# Danio rerio lyar, Cell growth-regulating nucleolar protein

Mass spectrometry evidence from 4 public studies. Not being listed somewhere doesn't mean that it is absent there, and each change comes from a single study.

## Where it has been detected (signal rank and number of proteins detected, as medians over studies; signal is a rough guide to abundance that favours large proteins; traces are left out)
• embryo: no. 1400 of 7700 (1 study)
• PAC2 cells: no. 1400 of 6400 (1 study)
• larval trunk: no. 3100 of 5700 (1 study)
• liver: no. 3500 of 5200 (1 study)

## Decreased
• zebrafish PAC2 embryonic cell line cultured cells | day 14 (stationary phase) vs day 8 (exponential phase) | 2.6x (n=4)
• zebrafish PAC2 embryonic cell line cultured cells | day 28 (late stationary phase) vs day 4 (early exponential phase) | 3.9x (n=3)
• zebrafish PAC2 embryonic cell line cultured cells | day 18 (early stationary phase) vs day 7 (mid-exponential phase) | 3.1x (n=3)